fadB, Fatty acid oxidation complex subunit alpha, Vibrio cholerae

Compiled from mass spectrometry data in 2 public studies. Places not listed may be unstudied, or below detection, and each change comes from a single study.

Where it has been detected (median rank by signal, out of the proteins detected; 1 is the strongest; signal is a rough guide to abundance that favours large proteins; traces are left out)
- cultured cells | #420 of 2200 (1 study)

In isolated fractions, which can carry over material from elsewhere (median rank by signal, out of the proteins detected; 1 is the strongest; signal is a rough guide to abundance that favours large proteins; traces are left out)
- cultured cells, membranes | #330 of 1700 (1 study)

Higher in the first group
- rpoN knockout vs wild type — Vibrio cholerae cells — 1.8-fold (n=4)